Danio rerio eef1g – Elongation factor 1-gamma [Q6PE25]

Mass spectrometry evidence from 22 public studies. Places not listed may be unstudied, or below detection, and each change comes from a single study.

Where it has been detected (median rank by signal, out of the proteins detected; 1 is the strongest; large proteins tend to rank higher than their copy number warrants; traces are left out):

* PAC2 cells — rank 12 of 6400 (1 study)
* embryo — rank 61 of 2700 (4 studies, 52 to 71)
* retina — rank 53 of 1300 (1 study)
* sperm — rank 140 of 4700 (1 study)
* larva — rank 120 of 1300 (3 studies, 66 to 190)
* endothelial cells — rank 180 of 2000 (1 study)
* testis — rank 130 of 1100 (1 study)
* liver — rank 240 of 3000 (2 studies)
* larval trunk — rank 350 of 5700 (1 study)
* brain — rank 180 of 800 (1 study)
* atrium — rank 460 of 5300 (1 study)
* ventricle — rank 490 of 5000 (1 study)
* gut — rank 160 of 480 (1 study)
* gastrointestinal tract — rank 300 of 1700 (1 study)
* heart — rank 390 of 1200 (1 study)
* eye — rank 640 of 2700 (1 study)

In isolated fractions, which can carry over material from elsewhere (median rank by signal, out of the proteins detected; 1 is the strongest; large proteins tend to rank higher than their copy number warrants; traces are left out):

* lens, cortex — rank 210 of 1600 (1 study)
* lens, nucleus — rank 220 of 1500 (1 study)
* skeletal muscle, mitochondria — rank 240 of 1100 (1 study)